# RHTO_07690 Nuclear segregation protein Bfr1, Rhodotorula toruloides [M7WYA2]

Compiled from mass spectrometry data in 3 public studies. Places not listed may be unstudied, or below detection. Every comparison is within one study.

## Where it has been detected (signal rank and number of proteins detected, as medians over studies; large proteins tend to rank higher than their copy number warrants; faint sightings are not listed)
- cultured cells: rank 320 of 2800 (3 studies, 260 to 600)

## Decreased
- 120 h stationary phase vs 48 h exponential phase, in Rhodotorula toruloides cells grown on xylose in batch bioreactors: 2.1x (n=3)
- 168 h late stationary phase vs 48 h exponential phase, in Rhodotorula toruloides cells grown on xylose in batch bioreactors: 2.1x (n=3)